**BPNT1 (3'(2'),5'-bisphosphate nucleotidase 1) in Homo sapiens [O95861] (entries 1 to 246 of 984)**

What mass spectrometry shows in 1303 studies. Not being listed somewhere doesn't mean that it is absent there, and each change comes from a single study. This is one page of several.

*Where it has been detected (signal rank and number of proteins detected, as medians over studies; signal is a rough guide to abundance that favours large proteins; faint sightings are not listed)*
- pheochromocytoma cells  #84 of 3600 (1 study)
- MD55A3 cells  #520 of 7700 (1 study)
- Merkel cell carcinoma xenograft tumor (Homo sapiens with Mus musculus)  #620 of 11000 (1 study)
- KM12SM cells  #500 of 6700 (1 study)
- mature monocyte-derived dendritic cells (Homo sapiens with human herpesvirus 1)  #380 of 3800 (1 study)
- KM12C cells  #540 of 6800 (1 study)
- mammary xenograft tumor (Homo sapiens with Mus musculus)  #700 of 8100 (1 study)
- Panc 10.05 cells  #570 of 5500 (1 study)
- jejunal enterocytes  #610 of 6200 (1 study)
- intestinal organoid monolayers (Homo sapiens with microbial community)  #620 of 6300 (1 study)
- monocyte-derived mature dendritic cells (Homo sapiens with Human alphaherpesvirus 1)  #500 of 3900 (1 study)
- IMR-90 cells  #690 of 7500 (1 study)
- Ramos cells  #540 of 4500 (5 studies, 520 to 780)
- WM239A cells  #690 of 7200 (1 study)
- TT cells  #740 of 8100 (1 study)
- Hep3B2.1-7 cells  #690 of 6600 (1 study)
- HEK293T cells (Homo sapiens with Severe acute respiratory syndrome coronavirus 2)  #630 of 5200 (1 study)
- placenta barrier model  #760 of 7000 (1 study)
- NB1 cells  #830 of 8300 (2 studies, 610 to 1100)
- LS180 cells  #960 of 11000 (1 study)
- renal proximal tubular epithelial cells  #810 of 7500 (1 study)
- renal proximal tubular epithelial cells (Homo sapiens with BK polyomavirus)  #820 of 7500 (1 study)
- pancreatic cancer cell lines  #570 of 3500 (1 study)
- H460 cells  #780 of 6500 (1 study)
- SK-N-BE(2) cells  #780 of 6600 (2 studies, 440 to 1100)
- AsPC-1 cells  #620 of 4000 (3 studies, 530 to 710)
- iPSC-derived midbrain dopaminergic neurons  #810 of 6800 (2 studies, 620 to 1000)
- retinal pigment epithelium  #830 of 7100 (1 study)
- KM12L4a cells  #750 of 5600 (1 study)
- jejunal mucosa  #800 of 6400 (1 study)
- cultured breast cell line  #840 of 6900 (1 study)
- UPMD2 cells  #580 of 3200 (1 study)
- breast  #820 of 5900 (3 studies, 780 to 2200)
- KURAMOCHI cells  #760 of 5100 (1 study)
- OV81.2 cells  #930 of 7200 (1 study)
- LS174T cells  #750 of 4700 (2 studies, 670 to 840)
- HCC1937 cells  #700 of 4100 (1 study)
- SW1463 cells  #1000 of 8600 (1 study)
- prostate cancer organoids  #940 of 7100 (1 study)
- stem cell-derived cardiomyocyte aggregates  #710 of 4000 (1 study)
- ovarian carcinoma  #750 of 4400 (1 study)
- low-grade serous ovarian carcinoma cell lines  #850 of 5500 (1 study)
- SCC13 cells  #760 of 4400 (1 study)
- nasal epithelium ALI culture  #770 of 4300 (1 study)
- NCI-H1975 cells  #880 of 5500 (2 studies, 790 to 960)
- PSN1 cells  #1100 of 8900 (1 study)
- HMy2.C1R cells  #1000 of 7700 (1 study)
- MEL202 R625G-DEG cells  #1100 of 7900 (1 study)
- NBL-S cells  #750 of 3900 (1 study)
- patient-derived tumoroids  #990 of 6600 (1 study)
- colon goblet cells  #1000 of 6800 (1 study)
- melanoma  #1100 of 7300 (3 studies, 770 to 2000)
- HPAF-II cells  #640 of 2700 (3 studies, 610 to 1100)
- sperm  #630 of 2600 (9 studies, middle half 540 to 900)
- LNCaP cells  #880 of 5000 (8 studies, middle half 620 to 1100)
- A375R cells  #940 of 5600 (1 study)
- nasal epithelium ALI culture (Homo sapiens with Severe acute respiratory syndrome coronavirus 2)  #820 of 4300 (1 study)
- HCCLM3 cells  #960 of 5800 (1 study)
- tear fluid  #650 of 2700 (6 studies, 360 to 880)
- limbal epithelial stem cells  #800 of 4100 (1 study)
- HFFF2 cells  #1000 of 6700 (1 study)
- MDA-MB-468 cells  #940 of 5600 (5 studies, 510 to 1400)
- SK-MEL-2 cells  #1000 of 6600 (1 study)
- K029A cells  #1000 of 6600 (1 study)
- endothelial colony forming cells  #1200 of 8300 (1 study)
- OECM-1 cells  #1000 of 6700 (1 study)
- right atrium  #930 of 5200 (2 studies, 840 to 1000)
- kidney tubulointerstitium  #1100 of 6800 (1 study)
- 293T cells  #950 of 5400 (2 studies, 750 to 1100)
- 293T cells (Homo sapiens with Severe acute respiratory syndrome coronavirus 2)  #1100 of 7600 (1 study)
- ovarian tumor  #1100 of 7300 (3 studies, 1000 to 1200)
- HT-29 cells  #1100 of 7500 (5 studies, 420 to 1700)
- Jurkat cells  #980 of 5600 (19 studies, middle half 840 to 1200)
- urothelial cells  #1100 of 7500 (1 study)
- SK-N-SH cells (Homo sapiens with Severe acute respiratory syndrome coronavirus 2)  #900 of 4600 (1 study)
- C1R cells  #630 of 2200 (1 study)
- T47D cells  #870 of 4300 (8 studies, middle half 770 to 930)
- SeAx cells  #780 of 3500 (1 study)
- urothelial cells (Homo sapiens with BK polyomavirus)  #1200 of 7500 (1 study)
- UMRC-2 cells  #660 of 2400 (1 study)
- LP-1 cells  #1200 of 8100 (1 study)
- SK-N-BE(2) cells (Homo sapiens with Human alphaherpesvirus 3)  #1000 of 5600 (1 study)
- MCF10A cells  #910 of 4500 (10 studies, middle half 790 to 1000)
- Ewing sarcoma xenograft tumors (Homo sapiens with Mus musculus)  #1000 of 5600 (1 study)
- RPMI-8226 cells  #1100 of 6200 (2 studies, 830 to 1300)
- T2 cells  #940 of 4700 (1 study)
- OCI-AML2 cells  #1000 of 5200 (2 studies, 840 to 1200)
- articular chondrocytes  #1200 of 7200 (1 study)
- MCF7 and T47D cells  #1200 of 7400 (1 study)
- HEK293T cells  #1000 of 5100 (48 studies, middle half 810 to 1300)
- LM2 cells  #1200 of 7400 (1 study)
- left atrium  #1000 of 5300 (1 study)
- ileum  #850 of 3500 (1 study)
- small airway  #740 of 2600 (1 study)
- cancer cell lines  #1200 of 6900 (2 studies, 930 to 1500)
- SH-SY5Y cells  #1200 of 7100 (15 studies, middle half 890 to 1500)
- NUGC cells  #690 of 2200 (1 study)
- MFM223 and MDA-MB-231 cells  #1200 of 6900 (1 study)
- iPSC-derived dopaminergic neurons  #1400 of 8800 (1 study)
- intestinal epithelial cell monolayers  #1100 of 5500 (1 study)
- SK-N-BE(2)-C cells  #1000 of 4700 (1 study)
- SIG-M5 cells  #1100 of 5800 (1 study)
- 92-1 cells  #790 of 2900 (1 study)
- A375 cells  #1100 of 5600 (14 studies, middle half 810 to 1300)
- differentiated neural progenitor cells  #1100 of 5900 (1 study)
- MRC-5 cells  #1100 of 5900 (1 study)
- Flp-In 293 cells  #1300 of 7700 (1 study)
- organotypic epidermis  #1200 of 6700 (1 study)
- Burkitt lymphoma tumor  #1000 of 4900 (1 study)
- skin tumor  #1200 of 6500 (1 study)
- mammary epithelial and breast cancer cell lines  #980 of 4300 (1 study)
- pancreatic duct-like organoids  #1100 of 5200 (2 studies, 990 to 1200)
- kidney cortex  #1000 of 4600 (2 studies, 710 to 1300)
- PC-3 cells  #1100 of 5800 (10 studies, middle half 930 to 1300)
- iPSC-derived retinal pigment epithelium  #1300 of 7600 (1 study)
- A-498 cells  #1100 of 5300 (2 studies, 1000 to 1200)
- HFFF2 cells (Homo sapiens with Human betaherpesvirus 5)  #1200 of 6800 (1 study)
- NLF cells  #900 of 3600 (1 study)
- medulloblastoma  #1300 of 7700 (2 studies, 1200 to 1400)
- T-REx-293 cells  #1300 of 7100 (2 studies, 1100 to 1400)
- THP-1 macrophages  #1100 of 4800 (8 studies, middle half 1000 to 1300)
- Capan-2 cells  #750 of 2400 (3 studies, 510 to 830)
- Calu-3 cells (Homo sapiens with Severe acute respiratory syndrome coronavirus 2)  #1300 of 7400 (4 studies, 730 to 1500)
- rectal cancer  #970 of 4000 (1 study)
- memory T cells  #1100 of 5500 (1 study)
- NCI-H838 cells  #860 of 3100 (1 study)
- fibroblasts (Homo sapiens with human cytomegalovirus)  #1200 of 6600 (1 study)
- HEK293 cells  #1200 of 5700 (50 studies, middle half 930 to 1700)
- THP-1 macrophages (Homo sapiens with Vaccinia virus)  #1300 of 7200 (1 study)
- naive T cells  #1100 of 5400 (1 study)
- fibroblasts (Homo sapiens with Murine respirovirus)  #1300 of 7300 (1 study)
- olfactory bulb  #850 of 3000 (2 studies, 690 to 1000)
- stratum corneum  #920 of 3500 (1 study)
- THP-1 cells (Homo sapiens with Semliki Forest virus)  #1100 of 4900 (1 study)
- OKF6/TERT1 cells  #1000 of 4100 (1 study)
- skin organoid epidermis  #1300 of 7100 (1 study)
- liver spheroids  #1200 of 5900 (1 study)
- chronic lymphocytic leukemia cells  #970 of 3800 (3 studies, 900 to 1100)
- OPM-2 cells  #1400 of 8100 (1 study)
- OCI-Ly1 cells  #1400 of 7900 (1 study)
- MDA-MB-231-LM2 cells  #1200 of 5600 (1 study)
- head and neck squamous cell carcinoma tumor  #1500 of 9200 (1 study)
- MOLT-4 cells  #1200 of 5600 (2 studies, 1100 to 1200)
- air-liquid interface bronchial epithelial cultures (Homo sapiens with Rhinovirus C)  #690 of 1900 (1 study)
- medulloblastoma tumor  #1400 of 8300 (1 study)
- CFPAC-1 cells  #740 of 2200 (2 studies, 660 to 820)
- Hs 578T cells  #1200 of 5500 (1 study)
- SK-MEL-28 cells  #1300 of 7000 (2 studies, 800 to 1900)
- anterior lens capsule  #1200 of 5500 (1 study)
- nasal secretions  #600 of 1400 (1 study)
- Caco-2 cells (Homo sapiens with Severe acute respiratory syndrome coronavirus 2)  #1100 of 5100 (4 studies, 770 to 1700)
- RD cells (Homo sapiens with Enterovirus A71)  #820 of 2600 (1 study)
- honeycomb cyst airway  #950 of 3500 (1 study)
- HepAD38 cells  #1100 of 4400 (1 study)
- RC-K8 cells  #1400 of 7800 (1 study)
- N/TERT keratinocytes  #1100 of 4700 (1 study)
- A549 cells (Homo sapiens with Simian adenovirus Y25 with Severe acute respiratory syndrome coronavirus 2)  #1300 of 6400 (1 study)
- tumor  #1300 of 6200 (1 study)
- MRC-5 cells (Homo sapiens with Simian adenovirus Y25 with Severe acute respiratory syndrome coronavirus 2)  #1300 of 5900 (1 study)
- SK-MEL-147 cells  #1500 of 8000 (1 study)
- ovarian clear cell carcinoma cells  #1300 of 6100 (1 study)
- induced neurons  #1300 of 5900 (5 studies, 180 to 1700)
- endometrium  #1000 of 4000 (1 study)
- B-ALL cells  #700 of 1800 (1 study)
- EGI-1 cells  #1300 of 5800 (1 study)
- Huh7 cells  #1400 of 7200 (11 studies, middle half 1200 to 2000)
- 22Rv1 cells  #1200 of 5100 (9 studies, middle half 740 to 1600)
- SNU-C5 cells (Homo sapiens with Escherichia coli)  #1600 of 9100 (1 study)
- lung  #1100 of 4700 (7 studies, 800 to 1800)
- BLM cells  #1500 of 7700 (1 study)
- primary hepatocytes  #1200 of 4900 (3 studies, 1100 to 1200)
- SK-BR-3 cells  #1200 of 5600 (3 studies, 880 to 2500)
- tonsil  #1200 of 5000 (1 study)
- SiHa cells (Homo sapiens with Human papillomavirus type 16)  #1000 of 3900 (1 study)
- Hs68 cells  #570 of 1200 (1 study)
- LNCaP-abl cells  #720 of 1900 (1 study)
- Caki-1 cells  #970 of 3400 (1 study)
- pancreatic tumor  #1200 of 5100 (4 studies, 980 to 1600)
- luminal progenitor cells  #1300 of 5800 (1 study)
- MDA-MB-415 cells  #1100 of 4000 (1 study)
- H441 cells  #1500 of 7700 (2 studies)
- SUP-T1 cells  #880 of 2700 (2 studies, 850 to 910)
- MEG-01 cells  #1400 of 7300 (2 studies, 1100 to 1800)
- substantia nigra  #1200 of 4800 (3 studies, 970 to 2300)
- low-grade serous ovarian cancer cells  #990 of 3400 (1 study)
- breast tumor  #1100 of 4100 (7 studies, 810 to 2500)
- SW620 cells  #1400 of 6700 (4 studies, 1200 to 1900)
- HPAC cells  #840 of 2400 (3 studies, 760 to 1200)
- HEK293 Flp-In cells  #1600 of 8400 (1 study)
- H4 neuroglioma cells  #1000 of 3500 (1 study)
- colorectal cancer organoids  #1200 of 4600 (4 studies, 770 to 1400)
- brainstem  #1100 of 4000 (1 study)
- hTERT RPE-1 cells  #1500 of 7100 (3 studies, 1300 to 2000)
- SK-N-SH cells (Homo sapiens with Japanese encephalitis virus)  #980 of 3200 (1 study)
- HPB-ALL cells  #980 of 3200 (1 study)
- pancreatic stellate cells  #910 of 2800 (2 studies, 770 to 1000)
- osteosarcoma cells  #1500 of 7100 (1 study)
- terminal ileum  #680 of 1500 (1 study)
- bile  #780 of 2000 (2 studies, 690 to 870)
- A431 cells  #1400 of 6200 (4 studies, 1000 to 3000)
- lung microvascular endothelial cells  #1200 of 4600 (1 study)
- liver  #1200 of 4700 (20 studies, middle half 1100 to 1300)
- iPSC-derived cardioids  #1200 of 4600 (1 study)
- mature monocyte-derived dendritic cells  #1100 of 3800 (1 study)
- K562 cells  #1400 of 5900 (23 studies, middle half 1100 to 1600)
- pancreatic cancer cells  #1400 of 6300 (3 studies, 530 to 1800)
- SNU-C5 cells  #1600 of 8000 (1 study)
- Huh1 cells  #1300 of 5900 (2 studies, 1100 to 1600)
- HL-60 cells  #1200 of 4800 (4 studies, 810 to 2100)
- SK-N-SH cells (Homo sapiens with West Nile virus)  #1000 of 3200 (1 study)
- A549-hACE2 cells (Homo sapiens with Severe acute respiratory syndrome coronavirus 2)  #1400 of 6700 (1 study)
- pancreatic ductal adenocarcinoma xenograft (Homo sapiens with Mus musculus)  #930 of 2800 (1 study)
- Ishikawa cells  #1300 of 5400 (2 studies, 1100 to 1400)
- lymphoma cell lines  #1700 of 9100 (1 study)
- LX-2 cells  #1500 of 7300 (2 studies, 1200 to 1800)
- A549-hACE2 cells  #1500 of 6700 (1 study)
- myocardium  #1400 of 6000 (1 study)
- RD cells  #1600 of 7700 (2 studies, 1200 to 1900)
- cervical squamous cell carcinoma cells  #1400 of 6300 (1 study)
- dermal interstitial fluid  #650 of 1300 (1 study)
- enteroids  #1400 of 6300 (1 study)
- MelJuSo cells  #1300 of 5000 (2 studies, 1200 to 1400)
- RT-112 cells  #920 of 2600 (2 studies, 860 to 970)
- A2780 cells  #1400 of 6100 (4 studies, 1100 to 1800)
- trophectoderm-like cells  #1700 of 8600 (1 study)
- Huh-7 Lunet cells  #940 of 2700 (1 study)
- Caco-2 cells  #1300 of 4900 (6 studies, 370 to 1700)
- naive B cells  #1000 of 3300 (2 studies, 990 to 1100)
- pericytes  #1500 of 6500 (1 study)
- JeKo-1 cells  #1400 of 5500 (1 study)
- Mono-Mac-6 cells  #1400 of 6000 (1 study)
- BE(2)-C cells  #1400 of 5400 (2 studies, 1100 to 1600)
- 1321N1 cells  #1900 of 11000 (1 study)
- GP2d cells  #1400 of 6200 (1 study)
- urinary bladder  #1200 of 4600 (1 study)
- RS4;11 cells  #1400 of 5800 (1 study)
- retina  #1200 of 4100 (2 studies, 940 to 1400)
- AML cells  #1400 of 6000 (3 studies, 1300 to 2700)
- A673 cells  #1400 of 5900 (2 studies, 1100 to 1800)
- C3A cells  #1100 of 3400 (1 study)
- metastatic tumor  #840 of 2100 (1 study)
- testis  #1200 of 3900 (2 studies, 830 to 1500)
- diffuse intrinsic pontine glioma cells  #940 of 2600 (1 study)
- colon mucosa  #1100 of 3700 (4 studies, 1000 to 1400)
- skin-derived mast cells  #1200 of 4100 (1 study)
- AGS cells  #1300 of 5300 (3 studies, 1200 to 1600)